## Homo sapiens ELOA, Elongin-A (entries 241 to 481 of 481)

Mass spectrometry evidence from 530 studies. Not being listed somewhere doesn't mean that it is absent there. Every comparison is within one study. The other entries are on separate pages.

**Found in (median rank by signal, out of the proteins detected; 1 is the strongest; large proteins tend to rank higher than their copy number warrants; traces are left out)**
HK-2 cells (Homo sapiens with Severe acute respiratory syndrome coronavirus 2) [no. 2800 of 4300 (1 study)]
lymphoma cell lines [no. 4000 of 9100 (1 study)]
CD8+ CAR-T cells [no. 3400 of 6400 (1 study)]
ChiPS4 cells [no. 2600 of 3900 (1 study)]
TT cells [no. 3800 of 8100 (1 study)]
pancreatic cancer cells [no. 3300 of 5900 (2 studies, 2800 to 3800)]
MEG-01 cells [no. 3700 of 7300 (2 studies, 3100 to 4300)]
U-87 MG cells [no. 3700 of 7400 (1 study)]
MDA-MB-231-LM2 cells [no. 3200 of 5600 (1 study)]
acute myeloid leukemia cells [no. 2800 of 4300 (1 study)]
neural stem cells [no. 3900 of 8400 (2 studies, 3700 to 4100)]
T cells [no. 3000 of 4700 (2 studies, 2800 to 3100)]
pancreas [no. 3400 of 6200 (1 study)]
Caco-2 cells (Homo sapiens with Severe acute respiratory syndrome coronavirus 2) [no. 3100 of 5200 (3 studies, 2400 to 3400)]
K562 cells [no. 3600 of 7000 (15 studies, middle half 3100 to 3900)]
peripheral blood mononuclear cells [no. 3400 of 5900 (1 study)]
PANC-1 cells [no. 3900 of 7800 (3 studies, 3000 to 4100)]
AC16 cells [no. 3500 of 6500 (2 studies)]
MIA PaCa-2 cells [no. 3600 of 6800 (5 studies, 2100 to 4800)]
Ramos cells [no. 3600 of 6600 (3 studies, 2500 to 4000)]
UM-UC-3 cells [no. 3200 of 5200 (1 study)]
NT2-D1 cells [no. 3100 of 4800 (1 study)]
iPSC-derived cardiac cells [no. 3700 of 6800 (1 study)]
iPSC-derived retinal pigment epithelium [no. 3900 of 7600 (1 study)]
U251 cells [no. 3600 of 6600 (2 studies, 3400 to 3900)]
A549 cells [no. 3800 of 7100 (14 studies, middle half 2700 to 4300)]
keratinocytes [no. 2900 of 4300 (1 study)]
BT-474 cells [no. 3400 of 5600 (3 studies, 3300 to 4700)]
MelJuSo cells [no. 3200 of 5000 (2 studies, 2400 to 4100)]
retinal pigment epithelium [no. 3800 of 7100 (1 study)]
iPSC-derived cardiomyocyte differentiation culture [no. 3000 of 4400 (1 study)]
A431 cells [no. 4100 of 7900 (1 study)]
tumor pericytes [no. 3400 of 5600 (1 study)]
SK-N-BE(2)-C cells [no. 3200 of 4700 (1 study)]
Huh7 cells [no. 4000 of 7400 (4 studies, 3300 to 4500)]
induced neurons [no. 4000 of 7600 (3 studies, 370 to 4800)]
HFFF-TERT fibroblasts (Homo sapiens with human cytomegalovirus) [no. 3500 of 5800 (1 study)]
H9 embryonic stem cells [no. 3100 of 4600 (1 study)]
SW620 cells [no. 4000 of 7300 (2 studies, 3400 to 4500)]
CD4+ T cells [no. 4100 of 7700 (2 studies, 3400 to 4700)]
iPSC-derived myoblasts [no. 3500 of 5700 (1 study)]
THP-1 cells [no. 3600 of 6200 (6 studies, 1500 to 4200)]
SK-N-BE(2) cells [no. 3800 of 6600 (2 studies, 3000 to 4500)]
NCI-H2030 cells [no. 3500 of 5600 (2 studies, 3100 to 3900)]
OV81.2 cells [no. 4000 of 7200 (1 study)]
SKOV3-IP1 cells [no. 3700 of 6300 (1 study)]
medulloblastoma [no. 4100 of 7700 (2 studies, 3700 to 4500)]
A673 cells [no. 3600 of 5900 (2 studies, 3400 to 3900)]
SK-MEL-147 cells [no. 4200 of 8000 (1 study)]
peripheral blood AML blasts [no. 3500 of 5500 (1 study)]
GSC456 glioblastoma stem cells [no. 4000 of 7000 (1 study)]
PC-3 cells [no. 4100 of 7500 (4 studies, 3800 to 5800)]
exocrine pancreas [no. 3600 of 5800 (2 studies, 3000 to 4200)]
placenta barrier model [no. 4000 of 7000 (1 study)]
kidney tubulointerstitium [no. 4000 of 6800 (1 study)]
THP-1 cells (Homo sapiens with Semliki Forest virus) [no. 3400 of 4900 (1 study)]
OPM-2 cells [no. 4300 of 8100 (1 study)]
LS1034 cells [no. 4300 of 7900 (1 study)]
MV4-11 cells [no. 4200 of 7400 (3 studies, 1400 to 4400)]
AMO-1 cells [no. 3500 of 5300 (1 study)]
iPSC-derived endothelial cells [no. 4000 of 6700 (1 study)]
OV231 cells [no. 4100 of 7200 (1 study)]
aortic smooth muscle cells [no. 3500 of 5300 (1 study)]
granulosa cells [no. 3700 of 5700 (1 study)]
A-498 cells [no. 4200 of 7400 (1 study)]
LP-1 cells [no. 4500 of 8100 (1 study)]
iPSC-derived macrophages [no. 4800 of 9100 (1 study)]
MFM223 and MDA-MB-231 cells [no. 4200 of 6900 (1 study)]
induced hepatocytes [no. 3800 of 5900 (1 study)]
enteroids [no. 4000 of 6300 (1 study)]
peripheral blood leukemia cells [no. 3800 of 5600 (2 studies, 3700 to 3900)]
medulloblastoma tumor [no. 4600 of 8300 (1 study)]
NCI-H1975 cells [no. 4500 of 7900 (1 study)]
Flp-In 293 cells [no. 4500 of 7700 (1 study)]
BE(2)-C cells [no. 4500 of 7400 (1 study)]
HEK293 Flp-In cells [no. 4800 of 8400 (1 study)]
hESC-derived organoids [no. 4400 of 7200 (1 study)]
iPSC-derived midbrain progenitor cells [no. 4300 of 6700 (1 study)]
AML cells [no. 4300 of 6600 (1 study)]
transplanted colon organoids [no. 4400 of 6700 (1 study)]
skin tumor [no. 4400 of 6500 (1 study)]
KM12SM cells [no. 4400 of 6700 (1 study)]
choroid plexus organoids [no. 4300 of 6300 (1 study)]
leukemic stem/progenitor cells [no. 4800 of 7800 (1 study)]
microglia [no. 4700 of 7200 (1 study)]
H460 cells [no. 4500 of 6500 (1 study)]
COR-L24 cells [no. 5100 of 8500 (1 study)]
HUVEC [no. 5100 of 8500 (3 studies, 3500 to 5300)]
pancreatic islets [no. 4600 of 6900 (1 study)]
RKO cells [no. 4600 of 7000 (1 study)]
SW1463 cells [no. 5100 of 8600 (1 study)]
NCI-H660 cells [no. 5400 of 9500 (1 study)]
iPSC-derived astrocytes [no. 4700 of 6900 (2 studies, 4500 to 4800)]
dermal fibroblasts [no. 4800 of 7200 (2 studies, 3900 to 5600)]
mobilized peripheral blood CD34+ cells [no. 5200 of 8300 (1 study)]
LNCaP cells [no. 5400 of 8800 (1 study)]
cholangiocytes [no. 5000 of 7500 (1 study)]
ovarian tumor [no. 5200 of 8100 (2 studies, 4800 to 5700)]
kidney endothelial cells [no. 5400 of 8500 (1 study)]
iPSC-derived dopaminergic neurons [no. 5500 of 8800 (1 study)]
lung endothelial cells [no. 5500 of 8500 (1 study)]
aortic endothelial cells [no. 5500 of 8600 (1 study)]
brain endothelial cells [no. 5500 of 8500 (1 study)]
liver endothelial cells [no. 5600 of 8400 (1 study)]
cardiac endothelial cells [no. 5700 of 8400 (1 study)]

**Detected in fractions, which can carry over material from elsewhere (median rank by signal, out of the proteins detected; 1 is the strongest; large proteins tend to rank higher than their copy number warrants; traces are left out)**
HCT116 cells, nucleoli [no. 270 of 970 (1 study)]
fibroblasts, nucleus (Homo sapiens with Murine respirovirus) [no. 1000 of 6600 (1 study)]
HAP1 cells, nucleus [no. 620 of 2400 (1 study)]
Jurkat cells, nucleus [no. 560 of 1900 (1 study)]
fibroblasts, nucleus [no. 1100 of 6600 (1 study)]
HEK293 cells, nucleoplasm [no. 960 of 4000 (1 study)]
HEK293 cells, Sarkosyl-soluble fraction [no. 890 of 3300 (1 study)]
HEK293F cells, nucleus [no. 1200 of 5100 (1 study)]
angular gyrus, sarkosyl-insoluble fraction [no. 1900 of 7500 (1 study)]

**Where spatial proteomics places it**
nucleus [U2OS cells, NCI-H1568 cells, NCI-H1975 cells, NCI-H2009 cells, NCI-H727 cells, Flp-In 293 cells, THP-1 cells]

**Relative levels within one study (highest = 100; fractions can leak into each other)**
autonomic ganglia cancer cell lines 100, bone cancer cell lines 60, upper aerodigestive tract cancer cell lines 60, skin cancer cell lines 59, down to biliary tract cancer cell lines 31
HT-29 cells 100, induced pluripotent stem cells 93, RKO cells 16
HEL92.1.7 cells 100, RS4;11 cells 65, UT-7 cells 59, SD-1 cells 58, down to HL-60 cells 24
SU.86.86 cells 100, KYSE-270 cells 97, TT cells 50, COR-L24 cells 28
HuH-6 cells 100, HepG2 cells 81, HLF cells 73, SNU-182 cells 67, down to Hep3B cells 38
SK-MEL-2 cells 100, BLM cells 91, LPS141 cells 69, MCF7 cells 67, down to NCI-H1975 cells 45
Huh-6 cells 100, HepG2 cells 81, HLF cells 73, SNU-182 cells 66, down to Hep3B cells 38

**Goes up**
22Rv1 prostate cancer cells vs benign RWPE-1 cells, both in MEM — human 22Rv1 prostate cancer cells vs human RWPE-1 benign prostate epithelial cells — 1.5x (n=3)
thalidomide-degrader-resistant vs parental — human A1847 ovarian cancer cells — 1.9x (n=4)
TGS1 knockdown vs control shRNA — human acute myeloid leukaemia cells — 1.7x (n=3)
heat shock vs control — crude chromatin fraction of human HEK293 cells — 3.2x (n=3)
heat shock followed by recovery vs control — crude chromatin fraction of human HEK293 cells — 2.7x (n=3)
iPSC 201B7 vs parental dermal fibroblasts — human induced pluripotent stem cells 201B7 vs human dermal fibroblasts HDF1388 in culture — 2.4x (n=3)
passage 0 vs day 17 of differentiation — human induced pluripotent stem cells differentiated into keratinocytes in culture — 2.2x (n=5)
day 4 of differentiation vs day 0 iPSCs — human Ff-I01 iPSCs differentiated into hepatocyte-like cells in 2D culture — 1.4x (n=2)
day 7 of differentiation vs day 0 iPSCs — human Ff-I01 iPSCs differentiated into hepatocyte-like cells in 2D culture — 1.7x (n=3)
day 9 of differentiation vs day 0 iPSCs — human Ff-I01 iPSCs differentiated into hepatocyte-like cells in 2D culture — 1.6x (n=3)
day 11 of differentiation vs day 0 iPSCs — human Ff-I01 iPSCs differentiated into hepatocyte-like cells in 2D culture — 1.4x (n=3)
day 17 of differentiation vs day 0 iPSCs — human Ff-I01 iPSCs differentiated into hepatocyte-like cells in 2D culture — 1.8x (n=2)
chronic BRAF-inhibitor resistant vs parental, both DMSO-treated — human K029A melanoma cells — 1.4x (n=3)
ALKAL2 with lorlatinib vs ALKAL2 alone, 24 h — human NB1 neuroblastoma cells — 1.4x (n=2)
500 nM decitabine vs untreated — human SKOV3-IP1 ovarian cancer cells — 1.7x (n=3)

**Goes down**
cortical organoids (IDMA medium) vs undifferentiated iPSCs — 10-week cortical organoids differentiated from human induced pluripotent stem cells vs human induced pluripotent stem cells (UCLiOO017-A-1 line) — 5.4x (n=3)
cortical organoids (BrainPhys medium) vs undifferentiated iPSCs — 10-week cortical organoids differentiated from human induced pluripotent stem cells vs human induced pluripotent stem cells (UCLiOO017-A-1 line) — 8x (n=3)
120 days of differentiation vs undifferentiated stem cells — human neocortex-derived neuroepithelial stem cell cultures — 2x (n=2)
embryoid body differentiation vs undifferentiated stem cells — embryoid bodies differentiated from human HS980 embryonic stem cells vs human HS980 embryonic stem cells — 1.3x (n=3)
USP18 knockout vs wild type, both treated with IFN — human HAP1 cells — 2.3x (n=3)
cysteine-free medium vs complete medium (24 h) — human HEK293T cells — 1.5x (n=4)
MG132 vs DMSO in cysteine-free medium — human HEK293T cells — 1.6x (n=4)
day 12 of HC3X differentiation vs day 0 undifferentiated — human induced pluripotent stem cells undergoing hepatogenic differentiation — 2.2x (n=4)
day 20 of HC3X differentiation vs day 0 undifferentiated — human induced pluripotent stem cells undergoing hepatogenic differentiation — 2.2x (n=4)
miR-940 overexpression vs control pre-miR transfection — human HT-1080 fibrosarcoma cells — 2.8x (n=4)
Inflachromene (5 days) vs untreated — proliferative early-passage human IMR90 lung fibroblasts — 1.5x (n=3)
induced hepatocytes vs iPSCs, both control — induced hepatocytes differentiated from human iPSCs in culture vs human induced pluripotent stem cells — 2.9x (n=5)
day 1 vs day 0 of neuronal differentiation — H9 human embryonic stem cells differentiating into induced neurons by NGN2 induction — 1.7x (n=2)
day 2 vs day 0 of neuronal differentiation — H9 human embryonic stem cells differentiating into induced neurons by NGN2 induction — 1.9x (n=2)
day 4 vs day 0 of neuronal differentiation — H9 human embryonic stem cells differentiating into induced neurons by NGN2 induction — 1.3x (n=2)
day 8 vs day 0 of neuronal differentiation — H9 human embryonic stem cells differentiating into induced neurons by NGN2 induction — 1.8x (n=2); this study has 3 more such comparisons
day 7 of neuronal induction vs undifferentiated iPSCs — human iPSC-derived cells carrying doxycycline-inducible NGN2, cultured feeder-free — 1.6x (n=3)
day 14 of neuronal induction vs undifferentiated iPSCs — human iPSC-derived cells carrying doxycycline-inducible NGN2, cultured feeder-free — 2.2x (n=3)
day 17 of differentiation vs day 0 — human induced pluripotent stem cells differentiated into keratinocytes in culture — 2.6x (n=5)
day 14 of neuronal differentiation vs undifferentiated iPSCs — human KOLF2.1J iPSCs differentiated into neurons in culture — 2x (n=5)
day 21 of neuronal differentiation vs undifferentiated iPSCs — human KOLF2.1J iPSCs differentiated into neurons in culture — 2.6x (n=5)
day 28 of neuronal differentiation vs undifferentiated iPSCs — human KOLF2.1J iPSCs differentiated into neurons in culture — 3.5x (n=5)
day 5 vs day 0 of doxycycline-induced NGN3 differentiation — human NGN3-inducible iPSC-derived neurons (NGN3m line) differentiated in culture — 1.9x (n=3)
day 5 vs day 3 of doxycycline-induced NGN3 differentiation — human NGN3-inducible iPSC-derived neurons (NGN3m line) differentiated in culture — 1.9x (n=3)
PMA vs untreated, in SNORD127-inactivated cells — human K562 cells with SNORD127 gene inactivated — 1.6x (n=3)
PMA vs untreated, in SNORD91A-inactivated cells — human K562 cells with SNORD91A gene inactivated — 1.6x (n=4)
ATP6V1E1 knockdown vs non-targeting control — lysosomes isolated by Lyso-IP from human K562 CRISPRi cells (total lysosomal extract) — 2.6x (n=3)
lymphocyte-rich hepatocellular carcinoma vs adjacent normal tissue — formalin-fixed paraffin-embedded liver tissue from patients with hepatocellular carcinoma — 1.9x (n=13)
day 15 of differentiation vs day 0, wild type — human LUHMES cells differentiated towards neurons in culture — 2x (n=3)
palbociclib (7 days) vs DMSO, in serum-containing medium — human MDA-MB-231 breast cancer cells — 1.8x (n=2)
palbociclib (7 days) vs DMSO, serum-free medium for the last 24 h — human MDA-MB-231 breast cancer cells — 1.7x (n=3)
RMC-7977 (168 h) vs DMSO — human PANC-1 pancreatic cancer cells — 1.5x (n=3)
day 18 vs day 0 of neuronal induction, 2D culture — human ReNcell neural stem cells differentiated into neurons — 1.6x (n=2)
day 18 vs day 0 of neuronal induction, 3D culture — human ReNcell neural stem cells differentiated into neurons — 2.2x (n=2)
differentiated vs undifferentiated, wild type — human SH-SY5Y neuroblastoma cells — 1.6x (n=3)
FT671 vs DMSO, undifferentiated — human SH-SY5Y neuroblastoma cells — 2.3x (n=3)
retinoic acid in 10% FBS for 6 days vs undifferentiated — human SH-SY5Y neuroblastoma cells — 1.8x (n=3)
retinoic acid in 3% FBS for 6 days vs undifferentiated — human SH-SY5Y neuroblastoma cells — 2.1x (n=3)
MZ1-resistant vs parental — human SUM159 breast cancer cells — 1.7x (n=4)
aging vs control — human WI-38 fibroblast cells — 1.9x

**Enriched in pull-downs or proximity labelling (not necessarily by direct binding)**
TurboID-HMGB2 pull-down vs nuclear-localized TurboID control — streptavidin pull-downs of biotinylated proteins from human A375 melanoma cells expressing TurboID-HMGB2 vs streptavidin pull-downs of biotinylated proteins from human A375 melanoma cells expressing nuclear-localized TurboID — 3.1x (n=3)
BRD9-TurboID vs mCherry-TurboID control — streptavidin pull-downs of biotinylated proteins from human A549 cells expressing BRD9-TurboID vs streptavidin pull-downs of biotinylated proteins from human A549 cells expressing mCherry-TurboID — 4.5x (n=3)
BirA*-TLK2 pull-down vs BirA* alone — streptavidin pull-downs of biotinylated proteins from human AD-293 cells transiently expressing BirA* fusions, grown with biotin — 2.7x (n=9)
TCL1A antibody pull-down vs IgG isotype control — immunoprecipitates from human chronic lymphocytic leukemia cells vs immunoprecipitates from human B-cell lysates — quantified only in CLL TCL1A IP (n=3)
RP11-433J24.5 microprotein pull-down vs FLAG control — anti-FLAG pull-downs from human cells expressing FLAG-tagged constructs — quantified only in RP11-433J24.5 bait (n=3)
XIST RNA FISH+ labeling vs control — streptavidin pull-downs of biotinylated proteins from fixed human cultured cells — 4.7x (n=3)
BirA*-ARGLU1 pull-down vs BirA* alone, both vehicle-treated — BioID streptavidin pull-downs of BirA*-ARGLU1 from human Flp-In T-REx 293 cells vs streptavidin pull-downs of BirA* control from human Flp-In T-REx 293 cells — 72x (n=2)
BirA*-ALKBH5 pull-down vs BirA* alone — streptavidin BioID pull-downs from human HEK293 T-REx Flp-In cells — 2.5x (n=3)
ADAR1 p110 wild-type bait vs GFP control bait, interferon treated — tagged-bait pull-downs from human Flp-In T-REx 293 cells — 15x (n=3)
BirA-ADAR1 p110 vs BirA-GFP, both poly(I:C) treated — BioID proximity-labeling pull-downs from human Flp-In T-REx 293 cells — quantified only in p110 poly(I:C) (n=3)
BirA-ADAR1 p110 EAA mutant vs BirA-GFP, both poly(I:C) treated — BioID proximity-labeling pull-downs from human Flp-In T-REx 293 cells — quantified only in p110 EAA poly(I:C) (n=3)
TurboID-UPF3B wild type vs TurboID control — proximity-labelled proteins in human Flp-In T-REx 293 UPF3B knockout cells — 3.8x (n=3)
full-length RNPS1-TurboID vs NLS-TurboID control — streptavidin pull-downs of biotinylated proteins from human HEK293 Flp-In T-REx cells expressing FLAG-TurboID constructs — 5.7x (n=4)
RNPS1 C-terminal deletion-TurboID vs NLS-TurboID control — streptavidin pull-downs of biotinylated proteins from human HEK293 Flp-In T-REx cells expressing FLAG-TurboID constructs — 2.7x (n=4)
full-length RNPS1-UltraID vs NLS-UltraID control — streptavidin pull-downs of biotinylated proteins from human HEK293 Flp-In T-REx cells expressing Myc-UltraID constructs — quantified only in RNPS1 full-length (n=4)
tLT330-BirA*Flag pull-down vs BirA*Flag alone — streptavidin pull-downs from human HEK293 cells — 4.2x (n=3)
BirA-RAD18 vs BirA control, both UV-exposed with biotin — streptavidin pull-downs from human HEK-293 cells expressing AP-ubiquitin and BirA constructs — 2.3x (n=3)
organic solvent extraction followed by Ti4+-IMAC capture vs total cell lysate — human 293T cells — 22x (n=3)
organic solvent extraction of cross-linked nucleic acid-protein complexes vs total cell lysate — human 293T cells — 5x (n=3)
TurboID-FOXQ1 pull-down vs TurboID alone — streptavidin pull-downs from human HEK293T cells expressing TurboID, treated with biotin — quantified only in TurboID-FOXQ1 (n=4)
Strep-Nsp8 (with Nsp7) pull-down vs mock-transfected control pull-down — Strep pull-downs from human HEK293T cells — 4.3x (n=3)
LCA5 pull-down vs RAF1 control pull-down, in Cas9 control cells — Strep/FLAG-tag pull-downs from human HEK293T cells — 27x (n=4)
LCA5 pull-down vs RAF1 control pull-down, in TTC30B knockout cells — Strep/FLAG-tag pull-downs from human HEK293T cells — 38x (n=4)
LCA5 pull-down vs RAF1 control pull-down, in TTC30A/B double knockout cells — Strep/FLAG-tag pull-downs from human HEK293T cells — 49x (n=4)
TRMT112-BirA* pull-down vs eGFP-BirA* — BioID streptavidin pull-downs from human HEK293T cells — 3.7x (n=5)
CEP70 CC1-2 fragment pull-down vs RAF1 control pull-down — anti-FLAG pull-downs from human HEK293T cells transfected with N-terminal Strep-Flag-tagged constructs — 12x (n=6)
K1 anti-dsRNA antibody pull-down vs control, after RNase T1 treatment — anti-dsRNA antibody pull-downs from RNase T1-treated human HEK293T cell lysate — 2.8x (n=4)
FLAG-STREP-Elongin-C/MYC-Elongin-B pull-down vs FLAG-STREP empty vector pull-down — anti-FLAG/STREP affinity purifications from human HEK293T cells — quantified only in Elongin-C bait (n=3)
anti-DCAF1 pull-down vs IgG pull-down, VPR08 (300)-treated cells — immunoprecipitates from human JJN3 myeloma cells — quantified only in DCAF1 VPR08 300 (n=3)
ERα-Flag BAR without doxycycline vs with doxycycline (ERα-Flag silenced) — anti-Flag BAR pull-downs from human MCF7-Tet-Off cells with inducible ERα-Flag — 8.5x (n=3)
TRIM24 pull-down vs IgG — RIME pull-downs from human MCF-7 cells — quantified only in MCF-7 TRIM24 (n=4)
IRF9-TurboID vs TurboID-GFP, both with IFN-α2 for 20 min — streptavidin pull-downs of biotinylated proteins from human MRC-5/hTERT lung fibroblasts expressing TurboID fusions — 11x (n=3)
IRF9-TurboID vs TurboID-GFP, both with IFN-α2 for 120 min — streptavidin pull-downs of biotinylated proteins from human MRC-5/hTERT lung fibroblasts expressing TurboID fusions — 10x (n=3)
endocytosed biotinylated capture vs control capture, hypoxia — streptavidin pull-downs from patient-derived glioblastoma culture U3047MG — quantified only in Endocytosed hypoxia (n=3)
CHD1 pull-down vs IgG control — anti-CHD1 RIME pull-downs of cross-linked chromatin from human prostate cancer cells vs anti-IgG RIME pull-downs of cross-linked chromatin from human prostate cancer cells — quantified only in CHD1 IP (n=2)
ARID1A antibody pull-down vs IgG control — anti-ARID1A co-immunoprecipitations from human UROtsa urothelial cells — 5.6x (n=3)

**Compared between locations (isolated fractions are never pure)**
nucleus vs cytoplasm in mock-infected cells — Homo sapiens cultured cells — 14x higher (n=4)
fibroblasts vs iPSCs — Homo sapiens — 1.5x lower (n=3)
foreskin fibroblasts vs H9 embryonic stem cells — Homo sapiens — 1.5x lower (n=3)
foreskin fibroblasts vs HS980 embryonic stem cells — Homo sapiens — 1.5x lower (n=3)
HCT116 vs HCT15 cells, both with BSA vehicle — Homo sapiens — 1.7x lower (n=6)
nuclear fraction vs cytoplasmic fraction — Homo sapiens HEK293F cells — 5.5x higher (n=4)
HepG2 cells vs PH5CH hepatocytes — Homo sapiens — 1.5x higher (n=3)
RKO cells vs iPSCs — Homo sapiens — 5.7x lower (n=3)

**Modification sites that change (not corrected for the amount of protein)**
S123 phosphorylation (Q14241): cisplatin for 24 h vs untreated, V5-CT45 cells — human OVCAR5 ovarian cancer cells — quantified only in CT45 cisplatin 24h (n=4)
S125 phosphorylation (Q14241): cisplatin for 24 h vs untreated, V5 control cells — human OVCAR5 ovarian cancer cells — 3.1x lower (n=4)
S125 phosphorylation (Q14241): cisplatin for 24 h vs untreated, V5-CT45 cells — human OVCAR5 ovarian cancer cells — 3.6x lower (n=4)
S137 phosphorylation (Q14241): HBSS starvation (1 h) vs fed DMEM — human A549 cells — 3.7x higher (n=6)
S137 phosphorylation (Q14241): 30 min anti-IgM stimulation vs unstimulated, both with DMSO solvent — human BL-2 Burkitt lymphoma cells — 5.3x higher (n=2)
S137 phosphorylation (Q14241): 10% serum (10 min) vs untreated — human HaCaT cells — 32x higher (n=4)
S137 phosphorylation (Q14241): 10% serum (10 min) vs untreated — human ML-1 cells — 26x higher (n=4)
S137 phosphorylation (Q14241): trametinib plus gefitinib pretreatment vs no inhibitor, both stimulated with BDNF for 45 min — human SH-SY5Y neuroblastoma cells stably expressing TrkB — 7x lower (n=3)
S137 phosphorylation (Q14241): 100 nM trametinib (2 h) vs DMSO — human WM239a melanoma cells stably transfected with empty vector — 12x lower (n=4)
S267 phosphorylation (Q14241): activation for 15 min vs unstimulated — human Jurkat T cells — 2.7x lower (n=3)
S267 phosphorylation (Q14241): activation for 6 h vs unstimulated — human Jurkat T cells — 4.2x lower (n=3)
S267 phosphorylation (Q14241): activation for 18 h vs unstimulated — human Jurkat T cells — 2.7x lower (n=3)
S347 phosphorylation (Q14241): 30 min anti-IgM stimulation vs unstimulated, both with DMSO solvent — human BL-2 Burkitt lymphoma cells — 1.6x lower (n=2)
S384 phosphorylation (Q14241): 30 min anti-IgM stimulation vs unstimulated, both with DMSO solvent — human BL-2 Burkitt lymphoma cells — 3.9x lower (n=2)
S384 phosphorylation (Q14241): cisplatin for 24 h vs untreated, V5 control cells — human OVCAR5 ovarian cancer cells — 2x lower (n=4)
S516 phosphorylation (Q14241): RICTOR shRNA vs scrambled shRNA, both not irradiated — human ACHN kidney cancer cells with RICTOR shRNA vs human ACHN kidney cancer cells with scrambled shRNA — 1.9x higher (n=4)
S516 phosphorylation (Q14241): 10% serum (10 min) vs untreated — human BT-474 cells — 1.6x higher (n=4)
S516 phosphorylation (Q14241): 10% serum (10 min) vs untreated — human DLD-1 cells — 2.4x higher (n=4)
T371 phosphorylation (Q14241): okadaic acid vs untreated — human retinal pigment epithelial cells — 1.3x lower (n=3)
T394 phosphorylation (Q14241): 2 µM rosiglitazone vs solvent control — differentiated human SGBS adipocytes at day 12 — quantified only in rosiglitazone (n=4)